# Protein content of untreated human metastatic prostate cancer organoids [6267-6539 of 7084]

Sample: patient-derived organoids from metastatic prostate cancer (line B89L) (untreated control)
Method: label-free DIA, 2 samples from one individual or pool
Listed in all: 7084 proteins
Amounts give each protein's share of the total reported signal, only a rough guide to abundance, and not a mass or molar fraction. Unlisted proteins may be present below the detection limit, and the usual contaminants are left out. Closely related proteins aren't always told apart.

| rank | gene | accession | name | abundance (ppm) | detected in |
| --- | --- | --- | --- | --- | --- |
| 6267 | EDEM2 | Q9BV94 | ER degradation-enhancing alpha-mannosidase-like protein 2 | 4.1 | 2/2 |
| 6268 | VHL | P40337 | von Hippel-Lindau disease tumor suppressor | 4.1 | 1/2 |
| 6269 | ATP13A3 | Q9H7F0 | Polyamine-transporting ATPase 13A3 | 4.1 | 2/2 |
| 6270 | PPP2R5B | Q15173 | Serine/threonine-protein phosphatase 2A 56 kDa regulatory subunit beta isoform | 4.1 | 2/2 |
| 6271 | ZMYND10 | O75800 | Zinc finger MYND domain-containing protein 10 | 4.1 | 2/2 |
| 6272 | TTC14 | Q96N46 | Tetratricopeptide repeat protein 14 | 4.1 | 2/2 |
| 6273 | RIT1 | Q92963 | GTP-binding protein Rit1 | 4.1 | 2/2 |
| 6274 | ANO8 | Q9HCE9 | Anoctamin-8 | 4.1 | 2/2 |
| 6275 | AKAP7 | Q9P0M2 | A-kinase anchor protein 7 isoform gamma | 4.1 | 2/2 |
| 6276 | PHF20L1 | A8MW92 | PHD finger protein 20-like protein 1 | 4.1 | 2/2 |
| 6277 | CD320 | Q9NPF0 | CD320 antigen | 4.1 | 2/2 |
| 6278 | TYMS | P04818 | Thymidylate synthase | 4.1 | 2/2 |
| 6279 | ZFAND1 | Q8TCF1 | AN1-type zinc finger protein 1 | 4.1 | 2/2 |
| 6280 | MSL1 | Q68DK7 | Male-specific lethal 1 homolog | 4.1 | 2/2 |
| 6281 | IFI44 | Q8TCB0 | Interferon-induced protein 44 | 4.1 | 2/2 |
| 6282 | SNX17 | Q15036 | Sorting nexin-17 | 4.1 | 2/2 |
| 6283 | TPRG1L | Q5T0D9 | Tumor protein p63-regulated gene 1-like protein | 4.1 | 2/2 |
| 6284 | MICAL1 | Q8TDZ2 | [F-actin]-monooxygenase MICAL1 | 4.1 | 2/2 |
| 6285 | PEX26 | Q7Z412 | Peroxisome assembly protein 26 | 4.1 | 2/2 |
| 6286 | ECE1 | P42892 | Endothelin-converting enzyme 1 | 4 | 2/2 |
| 6287 | PDLIM2 | Q96JY6 | PDZ and LIM domain protein 2 | 4 | 2/2 |
| 6288 | LRRC8B | Q6P9F7 | Volume-regulated anion channel subunit LRRC8B | 4 | 1/2 |
| 6289 | ZNHIT2 | Q9UHR6 | Zinc finger HIT domain-containing protein 2 | 4 | 2/2 |
| 6290 | ZSCAN18 | Q8TBC5 | Zinc finger and SCAN domain-containing protein 18 | 4 | 2/2 |
| 6291 | RIN2 | Q8WYP3 | Ras and Rab interactor 2 | 4 | 2/2 |
| 6292 | TSC22D2 | O75157 | TSC22 domain family protein 2 | 4 | 2/2 |
| 6293 | SP2 | Q02086 | Transcription factor Sp2 | 4 | 2/2 |
| 6294 | CRPPA | A4D126 | D-ribitol-5-phosphate cytidylyltransferase | 4 | 2/2 |
| 6295 | BLTP3B | A0JNW5 | Bridge-like lipid transfer protein family member 3B | 4 | 2/2 |
| 6296 | ARSB | P15848 | Arylsulfatase B | 4 | 2/2 |
| 6297 | KIAA0930 | Q6ICG6 | Uncharacterized protein KIAA0930 | 4 | 2/2 |
| 6298 | C1R | P00736 | Complement C1r subcomponent | 4 | 2/2 |
| 6299 | BMP2K | Q9NSY1 | BMP-2-inducible protein kinase | 4 | 2/2 |
| 6300 | KIF1A | Q12756 | Kinesin-like protein KIF1A | 4 | 1/2 |
| 6301 | ELAPOR2 | A8MWY0 | Endosome/lysosome-associated apoptosis and autophagy regulator family member 2 | 4 | 2/2 |
| 6302 | MTERF3 | Q96E29 | Transcription termination factor 3, mitochondrial | 4 | 2/2 |
| 6303 | HAUS3 | Q68CZ6 | HAUS augmin-like complex subunit 3 | 4 | 2/2 |
| 6304 | UAP1L1 | Q3KQV9 | UDP-N-acetylhexosamine pyrophosphorylase-like protein 1 | 4 | 2/2 |
| 6305 | ITGA1 | P56199 | Integrin alpha-1 | 4 | 2/2 |
| 6306 | JMJD7 | P0C870 | Bifunctional peptidase and (3S)-lysyl hydroxylase JMJD7 | 4 | 2/2 |
| 6307 | HUS1 | O60921 | Checkpoint protein HUS1 | 4 | 1/2 |
| 6308 | PLEKHF1 | Q96S99 | Pleckstrin homology domain-containing family F member 1 | 4 | 2/2 |
| 6309 | KHDC4 | Q7Z7F0 | KH homology domain-containing protein 4 | 4 | 2/2 |
| 6310 | SOX13 | Q9UN79 | Transcription factor SOX-13 | 4 | 2/2 |
| 6311 | SNX18 | Q96RF0 | Sorting nexin-18 | 4 | 2/2 |
| 6312 | MAGI1 | Q96QZ7 | Membrane-associated guanylate kinase, WW and PDZ domain-containing protein 1 | 3.9 | 2/2 |
| 6313 | BRMS1 | Q9HCU9 | Breast cancer metastasis-suppressor 1 | 3.9 | 2/2 |
| 6314 | FAS | P25445 | Tumor necrosis factor receptor superfamily member 6 | 3.9 | 2/2 |
| 6315 | SLC25A35 | Q3KQZ1 | Solute carrier family 25 member 35 | 3.9 | 2/2 |
| 6316 | NGFR | P08138 | Tumor necrosis factor receptor superfamily member 16 | 3.9 | 2/2 |
| 6317 | ABL2 | P42684 | Tyrosine-protein kinase ABL2 | 3.9 | 2/2 |
| 6318 | ZNF768 | Q9H5H4 | Zinc finger protein 768 | 3.9 | 2/2 |
| 6319 | TMEM223 | A0PJW6 | Transmembrane protein 223 | 3.9 | 2/2 |
| 6320 | WDR41 | Q9HAD4 | WD repeat-containing protein 41 | 3.9 | 2/2 |
| 6321 | DENND6A | Q8IWF6 | Protein DENND6A | 3.9 | 2/2 |
| 6322 | DNAJB4 | Q9UDY4 | DnaJ homolog subfamily B member 4 | 3.9 | 2/2 |
| 6323 | INPP5F | Q9Y2H2 | Phosphatidylinositide phosphatase SAC2 | 3.9 | 2/2 |
| 6324 | ARHGDIB | P52566 | Rho GDP-dissociation inhibitor 2 | 3.9 | 2/2 |
| 6325 | CEMIP | Q8WUJ3 | Cell migration-inducing and hyaluronan-binding protein | 3.9 | 2/2 |
| 6326 | INPP5A | Q14642 | Inositol polyphosphate-5-phosphatase A | 3.9 | 2/2 |
| 6327 | ATP11A | P98196 | Phospholipid-transporting ATPase IH | 3.9 | 2/2 |
| 6328 | PXMP2 | Q9NR77 | Peroxisomal membrane protein 2 | 3.9 | 2/2 |
| 6329 | HSD11B2 | P80365 | 11-beta-hydroxysteroid dehydrogenase type 2 | 3.9 | 2/2 |
| 6330 | EHBP1 | Q8NDI1 | EH domain-binding protein 1 | 3.9 | 2/2 |
| 6331 | N4BP2 | Q86UW6 | NEDD4-binding protein 2 | 3.9 | 2/2 |
| 6332 | CCPG1 | Q9ULG6 | Cell cycle progression protein 1 | 3.9 | 2/2 |
| 6333 | TECPR2 | O15040 | Tectonin beta-propeller repeat-containing protein 2 | 3.9 | 2/2 |
| 6334 | SLC7A6 | Q92536 | Y+L amino acid transporter 2 | 3.9 | 2/2 |
| 6335 | SLC38A1 | Q9H2H9 | Sodium-coupled neutral amino acid symporter 1 | 3.9 | 1/2 |
| 6336 | DHX35 | Q9H5Z1 | Probable ATP-dependent RNA helicase DHX35 | 3.9 | 2/2 |
| 6337 | EOGT | Q5NDL2 | EGF domain-specific O-linked N-acetylglucosamine transferase | 3.9 | 2/2 |
| 6338 | BUB1B | O60566 | Mitotic checkpoint serine/threonine-protein kinase BUB1 beta | 3.9 | 2/2 |
| 6339 | ERCC6L | Q2NKX8 | DNA excision repair protein ERCC-6-like | 3.8 | 2/2 |
| 6340 | ZNF146 | Q15072 | Zinc finger protein OZF | 3.8 | 2/2 |
| 6341 | AP5Z1 | O43299 | AP-5 complex subunit zeta-1 | 3.8 | 2/2 |
| 6342 | CKAP2 | Q8WWK9 | Cytoskeleton-associated protein 2 | 3.8 | 2/2 |
| 6343 | PRODH | O43272 | Proline dehydrogenase 1, mitochondrial | 3.8 | 2/2 |
| 6344 | ATG2A | Q2TAZ0 | Autophagy-related protein 2 homolog A | 3.8 | 2/2 |
| 6345 | BAP1 | Q92560 | Ubiquitin carboxyl-terminal hydrolase BAP1 | 3.8 | 2/2 |
| 6346 | ILDR1 | Q86SU0 | Immunoglobulin-like domain-containing receptor 1 | 3.8 | 2/2 |
| 6347 | IQCB1 | Q15051 | IQ calmodulin-binding motif-containing protein 1 | 3.8 | 2/2 |
| 6348 | NAA40 | Q86UY6 | N-alpha-acetyltransferase 40 | 3.8 | 2/2 |
| 6349 | RLIG1 | Q8N999 | RNA ligase 1 | 3.8 | 1/2 |
| 6350 | ZBTB1 | Q9Y2K1 | Zinc finger and BTB domain-containing protein 1 | 3.8 | 2/2 |
| 6351 | XPO6 | Q96QU8 | Exportin-6 | 3.8 | 2/2 |
| 6352 | LIPT1 | Q9Y234 | Lipoyl amidotransferase LIPT1, mitochondrial | 3.8 | 2/2 |
| 6353 | ASRGL1 | Q7L266 | Isoaspartyl peptidase/L-asparaginase | 3.8 | 2/2 |
| 6354 | GSTP1 | P09211 | Glutathione S-transferase P | 3.8 | 2/2 |
| 6355 | ECT2 | Q9H8V3 | Protein ECT2 | 3.8 | 2/2 |
| 6356 | RAB36 | O95755 | Ras-related protein Rab-36 | 3.8 | 2/2 |
| 6357 | NOL8 | Q76FK4 | Nucleolar protein 8 | 3.8 | 2/2 |
| 6358 | CASTOR1 | Q8WTX7 | Cytosolic arginine sensor for mTORC1 subunit 1 | 3.8 | 2/2 |
| 6359 | ACD | Q96AP0 | Adrenocortical dysplasia protein homolog | 3.8 | 2/2 |
| 6360 | ZNF318 | Q5VUA4 | Zinc finger protein 318 | 3.8 | 2/2 |
| 6361 | IGSF3 | O75054 | Immunoglobulin superfamily member 3 | 3.8 | 1/2 |
| 6362 | PYCARD | Q9ULZ3 | Apoptosis-associated speck-like protein containing a CARD | 3.8 | 1/2 |
| 6363 | NPRL2 | Q8WTW4 | GATOR1 complex protein NPRL2 | 3.8 | 2/2 |
| 6364 | CTDNEP1 | O95476 | CTD nuclear envelope phosphatase 1 | 3.8 | 2/2 |
| 6365 | RNGTT | O60942 | mRNA-capping enzyme | 3.7 | 2/2 |
| 6366 | TONSL | Q96HA7 | Tonsoku-like protein | 3.7 | 2/2 |
| 6367 | HAUS6 | Q7Z4H7 | HAUS augmin-like complex subunit 6 | 3.7 | 2/2 |
| 6368 | ATAD2B | Q9ULI0 | ATPase family AAA domain-containing protein 2B | 3.7 | 2/2 |
| 6369 | SREBF1 | P36956 | Sterol regulatory element-binding protein 1 | 3.7 | 2/2 |
| 6370 | FHIP2B | Q86V87 | FHF complex subunit HOOK-interacting protein 2B | 3.7 | 2/2 |
| 6371 | SLU7 | O95391 | Pre-mRNA-splicing factor SLU7 | 3.7 | 2/2 |
| 6372 | PIAS2 | O75928 | E3 SUMO-protein ligase PIAS2 | 3.7 | 2/2 |
| 6373 | SGF29 | Q96ES7 | SAGA-associated factor 29 | 3.7 | 2/2 |
| 6374 | WDR19 | Q8NEZ3 | WD repeat-containing protein 19 | 3.7 | 2/2 |
| 6375 | VWDE | Q8N2E2 | von Willebrand factor D and EGF domain-containing protein | 3.7 | 2/2 |
| 6376 | POMT1 | Q9Y6A1 | Protein O-mannosyl-transferase 1 | 3.7 | 2/2 |
| 6377 | BLTP1 | Q2LD37 | Bridge-like lipid transfer protein family member 1 | 3.7 | 2/2 |
| 6378 | SUMO3 | P55854 | Small ubiquitin-related modifier 3 | 3.7 | 2/2 |
| 6379 | CP | P00450 | Ceruloplasmin | 3.7 | 2/2 |
| 6380 | INTS6 | Q9UL03 | Integrator complex subunit 6 | 3.7 | 2/2 |
| 6381 | NIPAL3 | Q6P499 | NIPA-like protein 3 | 3.7 | 2/2 |
| 6382 | UBE2J1 | Q9Y385 | Ubiquitin-conjugating enzyme E2 J1 | 3.7 | 2/2 |
| 6383 | COL6A2 | P12110 | Collagen alpha-2(VI) chain | 3.7 | 2/2 |
| 6384 | PPIP5K1 | Q6PFW1 | Inositol hexakisphosphate and diphosphoinositol-pentakisphosphate kinase 1 | 3.7 | 2/2 |
| 6385 | ZG16B | Q96DA0 | Pancreatic adenocarcinoma up-regulated factor | 3.7 | 2/2 |
| 6386 | HAUS5 | O94927 | HAUS augmin-like complex subunit 5 | 3.7 | 2/2 |
| 6387 | ABHD6 | Q9BV23 | Monoacylglycerol lipase ABHD6 | 3.7 | 2/2 |
| 6388 | SNX30 | Q5VWJ9 | Sorting nexin-30 | 3.6 | 2/2 |
| 6389 | IGFBP2 | P18065 | Insulin-like growth factor-binding protein 2 | 3.6 | 2/2 |
| 6390 | KDM1B | Q8NB78 | Lysine-specific histone demethylase 2 | 3.6 | 2/2 |
| 6391 | FHIP1B | Q8N612 | FHF complex subunit HOOK-interacting protein 1B | 3.6 | 2/2 |
| 6392 | PCDHA11 | Q9Y5I1 | Protocadherin alpha-11 | 3.6 | 2/2 |
| 6393 | ACSL4 | O60488 | Long-chain-fatty-acid--CoA ligase 4 | 3.6 | 2/2 |
| 6394 | PPT2 | Q9UMR5 | Lysosomal thioesterase PPT2 | 3.6 | 2/2 |
| 6395 | RAB27A | P51159 | Ras-related protein Rab-27A | 3.6 | 2/2 |
| 6396 | FAT1 | Q14517 | Protocadherin Fat 1 | 3.6 | 2/2 |
| 6397 | ATP7B | P35670 | Copper-transporting ATPase 2 | 3.6 | 1/2 |
| 6398 | CMIP | Q8IY22 | C-Maf-inducing protein | 3.6 | 2/2 |
| 6399 | ATXN1 | P54253 | Ataxin-1 | 3.6 | 2/2 |
| 6400 | SNX14 | Q9Y5W7 | Sorting nexin-14 | 3.6 | 2/2 |
| 6401 | CCDC59 | Q9P031 | Thyroid transcription factor 1-associated protein 26 | 3.6 | 2/2 |
| 6402 | ARHGAP26 | Q9UNA1 | Rho GTPase-activating protein 26 | 3.6 | 2/2 |
| 6403 | OSTM1 | Q86WC4 | Osteopetrosis-associated transmembrane protein 1 | 3.6 | 1/2 |
| 6404 | PMS1 | P54277 | PMS1 protein homolog 1 | 3.6 | 2/2 |
| 6405 | AP4E1 | Q9UPM8 | AP-4 complex subunit epsilon-1 | 3.6 | 2/2 |
| 6406 | SETD6 | Q8TBK2 | N-lysine methyltransferase SETD6 | 3.6 | 2/2 |
| 6407 | IGF2BP2 | Q9Y6M1 | Insulin-like growth factor 2 mRNA-binding protein 2 | 3.6 | 1/2 |
| 6408 | MID2 | Q9UJV3 | Probable E3 ubiquitin-protein ligase MID2 | 3.6 | 2/2 |
| 6409 | RWDD2B | P57060 | RWD domain-containing protein 2B | 3.6 | 2/2 |
| 6410 | ENTPD8 | Q5MY95 | Ectonucleoside triphosphate diphosphohydrolase 8 | 3.6 | 2/2 |
| 6411 | DSCC1 | Q9BVC3 | Sister chromatid cohesion protein DCC1 | 3.5 | 2/2 |
| 6412 | SIN3B | O75182 | Paired amphipathic helix protein Sin3b | 3.5 | 2/2 |
| 6413 | POLR1F | Q3B726 | DNA-directed RNA polymerase I subunit RPA43 | 3.5 | 2/2 |
| 6414 | ELOVL1 | Q9BW60 | Very long chain fatty acid elongase 1 | 3.5 | 2/2 |
| 6415 | CCSER2 | Q9H7U1 | Serine-rich coiled-coil domain-containing protein 2 | 3.5 | 2/2 |
| 6416 | POLE | Q07864 | DNA polymerase epsilon catalytic subunit A | 3.5 | 2/2 |
| 6417 | VPS13B | Q7Z7G8 | Intermembrane lipid transfer protein VPS13B | 3.5 | 2/2 |
| 6418 | TLK2 | Q86UE8 | Serine/threonine-protein kinase tousled-like 2 | 3.5 | 2/2 |
| 6419 | SRXN1 | Q9BYN0 | Sulfiredoxin-1 | 3.5 | 2/2 |
| 6420 | COMMD1 | Q8N668 | COMM domain-containing protein 1 | 3.5 | 2/2 |
| 6421 | HELZ | P42694 | Probable helicase with zinc finger domain | 3.5 | 2/2 |
| 6422 | KRT7 | P08729 | Keratin, type II cytoskeletal 7 | 3.5 | 2/2 |
| 6423 | RIN1 | Q13671 | Ras and Rab interactor 1 | 3.5 | 2/2 |
| 6424 | PLD1 | Q13393 | Phospholipase D1 | 3.5 | 2/2 |
| 6425 | CRYBG3 | Q68DQ2 | Very large A-kinase anchor protein | 3.5 | 2/2 |
| 6426 | TRMT10A | Q8TBZ6 | tRNA methyltransferase 10 homolog A | 3.5 | 2/2 |
| 6427 | IRS1 | P35568 | Insulin receptor substrate 1 | 3.5 | 2/2 |
| 6428 | TMEM50A | O95807 | Transmembrane protein 50A | 3.5 | 2/2 |
| 6429 | UCK1 | Q9HA47 | Uridine-cytidine kinase 1 | 3.5 | 1/2 |
| 6430 | CLEC16A | Q2KHT3 | Protein CLEC16A | 3.5 | 2/2 |
| 6431 | FHL1 | Q13642 | Four and a half LIM domains protein 1 | 3.5 | 2/2 |
| 6432 | AIFM2 | Q9BRQ8 | Ferroptosis suppressor protein 1 | 3.5 | 2/2 |
| 6433 | HIRA | P54198 | Protein HIRA | 3.5 | 2/2 |
| 6434 | YEATS2 | Q9ULM3 | YEATS domain-containing protein 2 | 3.5 | 2/2 |
| 6435 | PTPN2 | P17706 | Tyrosine-protein phosphatase non-receptor type 2 | 3.5 | 2/2 |
| 6436 | NR2C2AP | Q86WQ0 | Nuclear receptor 2C2-associated protein | 3.5 | 2/2 |
| 6437 | PRNP | P04156 | Major prion protein | 3.5 | 2/2 |
| 6438 | FEZ2 | Q9UHY8 | Fasciculation and elongation protein zeta-2 | 3.4 | 2/2 |
| 6439 | NDEL1 | Q9GZM8 | Nuclear distribution protein nudE-like 1 | 3.4 | 2/2 |
| 6440 | EIF2AK1 | Q9BQI3 | Eukaryotic translation initiation factor 2-alpha kinase 1 | 3.4 | 2/2 |
| 6441 | USP11 | P51784 | Ubiquitin carboxyl-terminal hydrolase 11 | 3.4 | 2/2 |
| 6442 | RAP1GAP2 | Q684P5 | Rap1 GTPase-activating protein 2 | 3.4 | 2/2 |
| 6443 | OBSL1 | O75147 | Obscurin-like protein 1 | 3.4 | 2/2 |
| 6444 | HPGD | P15428 | 15-hydroxyprostaglandin dehydrogenase [NAD(+)] | 3.4 | 2/2 |
| 6445 | ELL | P55199 | RNA polymerase II elongation factor ELL | 3.4 | 2/2 |
| 6446 | NFRKB | Q6P4R8 | Nuclear factor related to kappa-B-binding protein | 3.4 | 2/2 |
| 6447 | EZH2 | Q15910 | Histone-lysine N-methyltransferase EZH2 | 3.4 | 2/2 |
| 6448 | GPSM1 | Q86YR5 | G-protein-signaling modulator 1 | 3.4 | 1/2 |
| 6449 | HAUS1 | Q96CS2 | HAUS augmin-like complex subunit 1 | 3.4 | 1/2 |
| 6450 | POLK | Q9UBT6 | DNA polymerase kappa | 3.4 | 2/2 |
| 6451 | HS6ST2 | Q96MM7 | Heparan-sulfate 6-O-sulfotransferase 2 | 3.4 | 2/2 |
| 6452 | THEM4 | Q5T1C6 | Acyl-coenzyme A thioesterase THEM4 | 3.4 | 2/2 |
| 6453 | IPO13 | O94829 | Importin-13 | 3.4 | 2/2 |
| 6454 | MOSPD1 | Q9UJG1 | Motile sperm domain-containing protein 1 | 3.4 | 2/2 |
| 6455 | TASOR2 | Q5VWN6 | Protein TASOR 2 | 3.4 | 2/2 |
| 6456 | RCAN3 | Q9UKA8 | Calcipressin-3 | 3.4 | 2/2 |
| 6457 | GEMIN6 | Q8WXD5 | Gem-associated protein 6 | 3.4 | 2/2 |
| 6458 | FTSJ1 | Q9UET6 | tRNA (cytidine(32)/guanosine(34)-2'-O)-methyltransferase | 3.4 | 2/2 |
| 6459 | TNIK | Q9UKE5 | TRAF2 and NCK-interacting protein kinase | 3.4 | 2/2 |
| 6460 | PRKN | O60260 | E3 ubiquitin-protein ligase parkin | 3.4 | 2/2 |
| 6461 | SHPRH | Q149N8 | E3 ubiquitin-protein ligase SHPRH | 3.4 | 2/2 |
| 6462 | SERPINB5 | P36952 | Serpin B5 | 3.4 | 2/2 |
| 6463 | TSEN54 | Q7Z6J9 | tRNA-splicing endonuclease subunit Sen54 | 3.4 | 2/2 |
| 6464 | ADNP2 | Q6IQ32 | Activity-dependent neuroprotector homeobox protein 2 | 3.3 | 1/2 |
| 6465 | NUDT15 | Q9NV35 | Nucleotide triphosphate diphosphatase NUDT15 | 3.3 | 1/2 |
| 6466 | PIAS1 | O75925 | E3 SUMO-protein ligase PIAS1 | 3.3 | 2/2 |
| 6467 | YDJC | A8MPS7 | Carbohydrate deacetylase | 3.3 | 2/2 |
| 6468 | DPY19L4 | Q7Z388 | Probable C-mannosyltransferase DPY19L4 | 3.3 | 2/2 |
| 6469 | RIOX2 | Q8IUF8 | Ribosomal oxygenase 2 | 3.3 | 2/2 |
| 6470 | UQCRH | P07919 | Cytochrome b-c1 complex subunit 6, mitochondrial | 3.3 | 2/2 |
| 6471 | PCGF2 | P35227 | Polycomb group RING finger protein 2 | 3.3 | 2/2 |
| 6472 | BASP1 | P80723 | Brain acid soluble protein 1 | 3.3 | 2/2 |
| 6473 | FLCN | Q8NFG4 | Folliculin | 3.3 | 2/2 |
| 6474 | PNISR | Q8TF01 | Arginine/serine-rich protein PNISR | 3.3 | 2/2 |
| 6475 | LMBR1 | Q8WVP7 | Limb region 1 protein homolog | 3.3 | 2/2 |
| 6476 | ITPKC | Q96DU7 | Inositol-trisphosphate 3-kinase C | 3.3 | 2/2 |
| 6477 | FAM210B | Q96KR6 | Protein FAM210B, mitochondrial | 3.3 | 2/2 |
| 6478 | SDHAF1 | A6NFY7 | Succinate dehydrogenase assembly factor 1, mitochondrial | 3.3 | 2/2 |
| 6479 | MYO9A | B2RTY4 | Unconventional myosin-IXa | 3.3 | 2/2 |
| 6480 | NTAQ1 | Q96HA8 | Protein N-terminal glutamine amidohydrolase | 3.3 | 1/2 |
| 6481 | UPF3A | Q9H1J1 | Regulator of nonsense transcripts 3A | 3.3 | 2/2 |
| 6482 | SLC15A4 | Q8N697 | Solute carrier family 15 member 4 | 3.2 | 2/2 |
| 6483 | USE1 | Q9NZ43 | Vesicle transport protein USE1 | 3.2 | 2/2 |
| 6484 | PRMT9 | Q6P2P2 | Protein arginine N-methyltransferase 9 | 3.2 | 2/2 |
| 6485 | DACH1 | Q9UI36 | Dachshund homolog 1 | 3.2 | 2/2 |
| 6486 | CCNT2 | O60583 | Cyclin-T2 | 3.2 | 2/2 |
| 6487 | VGLL4 | Q14135 | Transcription cofactor vestigial-like protein 4 | 3.2 | 2/2 |
| 6488 | EVI5 | O60447 | Ecotropic viral integration site 5 protein homolog | 3.2 | 2/2 |
| 6489 | WWC3 | Q9ULE0 | Protein WWC3 | 3.2 | 2/2 |
| 6490 | COMMD6 | Q7Z4G1 | COMM domain-containing protein 6 | 3.2 | 2/2 |
| 6491 | NR3C1 | P04150 | Glucocorticoid receptor | 3.2 | 2/2 |
| 6492 | TUBGCP5 | Q96RT8 | Gamma-tubulin complex component 5 | 3.2 | 2/2 |
| 6493 | WRN | Q14191 | Bifunctional 3'-5' exonuclease/ATP-dependent helicase WRN | 3.2 | 2/2 |
| 6494 | ARHGEF38 | Q9NXL2 | Rho guanine nucleotide exchange factor 38 | 3.2 | 2/2 |
| 6495 | USP36 | Q9P275 | Ubiquitin carboxyl-terminal hydrolase 36 | 3.2 | 2/2 |
| 6496 | HEATR6 | Q6AI08 | HEAT repeat-containing protein 6 | 3.2 | 2/2 |
| 6497 | RCN3 | Q96D15 | Reticulocalbin-3 | 3.2 | 2/2 |
| 6498 | RIOK2 | Q9BVS4 | Serine/threonine-protein kinase RIO2 | 3.2 | 2/2 |
| 6499 | ENTR1 | Q96C92 | Endosome-associated-trafficking regulator 1 | 3.2 | 2/2 |
| 6500 | TAF12 | Q16514 | Transcription initiation factor TFIID subunit 12 | 3.2 | 1/2 |
| 6501 | NRBP2 | Q9NSY0 | Nuclear receptor-binding protein 2 | 3.2 | 2/2 |
| 6502 | DCUN1D3 | Q8IWE4 | DCN1-like protein 3 | 3.2 | 2/2 |
| 6503 | PTK6 | Q13882 | Protein-tyrosine kinase 6 | 3.2 | 2/2 |
| 6504 | ZAP70 | P43403 | Tyrosine-protein kinase ZAP-70 | 3.2 | 1/2 |
| 6505 | RALGPS2 | Q86X27 | Ras-specific guanine nucleotide-releasing factor RalGPS2 | 3.2 | 2/2 |
| 6506 | USP53 | Q70EK8 | Ubiquitin carboxyl-terminal hydrolase 53 | 3.2 | 2/2 |
| 6507 | BBX | Q8WY36 | HMG box transcription factor BBX | 3.2 | 2/2 |
| 6508 | PGK2 | P07205 | Phosphoglycerate kinase 2 | 3.1 | 2/2 |
| 6509 | OXNAD1 | Q96HP4 | Oxidoreductase NAD-binding domain-containing protein 1 | 3.1 | 2/2 |
| 6510 | PPP1R3E | Q9H7J1 | Protein phosphatase 1 regulatory subunit 3E | 3.1 | 2/2 |
| 6511 | GPATCH1 | Q9BRR8 | G patch domain-containing protein 1 | 3.1 | 2/2 |
| 6512 | HCFC2 | Q9Y5Z7 | Host cell factor 2 | 3.1 | 2/2 |
| 6513 | CD58 | P19256 | Lymphocyte function-associated antigen 3 | 3.1 | 2/2 |
| 6514 | COLEC12 | Q5KU26 | Collectin-12 | 3.1 | 2/2 |
| 6515 | NDOR1 | Q9UHB4 | NADPH-dependent diflavin oxidoreductase 1 | 3.1 | 2/2 |
| 6516 | SAPCD2 | Q86UD0 | Suppressor APC domain-containing protein 2 | 3.1 | 2/2 |
| 6517 | C6orf47 | O95873 | Uncharacterized protein C6orf47 | 3.1 | 2/2 |
| 6518 | MAPKAPK3 | Q16644 | MAP kinase-activated protein kinase 3 | 3.1 | 2/2 |
| 6519 | MITD1 | Q8WV92 | MIT domain-containing protein 1 | 3.1 | 2/2 |
| 6520 | GSTM1 | P09488 | Glutathione S-transferase Mu 1 | 3.1 | 1/2 |
| 6521 | RBSN | Q9H1K0 | Rabenosyn-5 | 3.1 | 2/2 |
| 6522 | WDR20 | Q8TBZ3 | WD repeat-containing protein 20 | 3.1 | 2/2 |
| 6523 | ADGRG1 | Q9Y653 | Adhesion G-protein coupled receptor G1 | 3.1 | 2/2 |
| 6524 | CLK4 | Q9HAZ1 | Dual specificity protein kinase CLK4 | 3.1 | 2/2 |
| 6525 | TRAF3 | Q13114 | TNF receptor-associated factor 3 | 3.1 | 2/2 |
| 6526 | MAST2 | Q6P0Q8 | Microtubule-associated serine/threonine-protein kinase 2 | 3.1 | 1/2 |
| 6527 | RASSF3 | Q86WH2 | Ras association domain-containing protein 3 | 3.1 | 2/2 |
| 6528 | PLD2 | O14939 | Phospholipase D2 | 3.1 | 2/2 |
| 6529 | TAF9 | Q16594 | Transcription initiation factor TFIID subunit 9 | 3 | 2/2 |
| 6530 | SAMD12 | Q8N8I0 | Sterile alpha motif domain-containing protein 12 | 3 | 2/2 |
| 6531 | HMMR | O75330 | Hyaluronan mediated motility receptor | 3 | 2/2 |
| 6532 | ALG1L | Q6GMV1 | Putative glycosyltransferase ALG1-like | 3 | 1/2 |
| 6533 | ACOT4 | Q8N9L9 | Peroxisomal succinyl-coenzyme A thioesterase | 3 | 2/2 |
| 6534 | SDC4 | P31431 | Syndecan-4 | 3 | 1/2 |
| 6535 | CAPG | P40121 | Macrophage-capping protein | 3 | 2/2 |
| 6536 | MAD2L2 | Q9UI95 | Mitotic spindle assembly checkpoint protein MAD2B | 3 | 1/2 |
| 6537 | DNMT3A | Q9Y6K1 | DNA (cytosine-5)-methyltransferase 3A | 3 | 2/2 |
| 6538 | ZYG11B | Q9C0D3 | Protein zyg-11 homolog B | 3 | 1/2 |
| 6539 | NSUN6 | Q8TEA1 | tRNA (cytosine(72)-C(5))-methyltransferase NSUN6 | 3 | 2/2 |